**Serum lipids in adults with nonalcoholic fatty liver disease versus healthy controls in Mexico**

Fasting serum stored from a Mexican health worker cohort was compared between people with nonalcoholic fatty liver disease and controls, using targeted direct-infusion lipidomics. Cases were diagnosed from raised liver enzymes plus ultrasound or elastography, after alcohol abuse was excluded. Controls had repeatedly normal ALT and AST and a normal elastography result. NAFLD is fat accumulation in the liver and is closely tied to obesity, insulin resistance and type 2 diabetes.

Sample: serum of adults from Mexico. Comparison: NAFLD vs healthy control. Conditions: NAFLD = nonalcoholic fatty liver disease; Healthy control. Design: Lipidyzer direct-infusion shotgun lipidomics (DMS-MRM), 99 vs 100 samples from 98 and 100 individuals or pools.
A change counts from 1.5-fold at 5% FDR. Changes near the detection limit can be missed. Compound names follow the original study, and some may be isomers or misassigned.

Of 597 compounds compared, 4 were higher and 1 lower in “NAFLD” than in “Healthy control”.

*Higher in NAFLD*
Molecule	Factor	Consistent replicates	q
TG 16:0_30:0	1.6-fold	74/99	0.001
TG 22:6_32:0	1.6-fold	75/99	0.0006
TG 14:0_32:0	1.5-fold	71/99	0.001
TG 22:4_32:0	1.5-fold	70/97	0.001

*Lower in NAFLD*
Molecule	Factor	Consistent replicates	q
CE 20:0	1.6-fold	72/99	0.001

Each of the higher triacylglycerols carries a fully saturated pair of remaining acyl chains (30:0 or 32:0). These saturated chains are consistent with the palmitate- and myristate-rich products of hepatic de novo lipogenesis, which rises in fatty liver, though two of the species also carry a polyunsaturated 22:6 or 22:4 chain that this pathway does not make. Cases and controls also differ in body mass, diabetes and metabolic syndrome, so these differences may reflect that whole metabolic picture and not liver fat alone. Diagnosis was by imaging, not biopsy, so NASH could not be distinguished.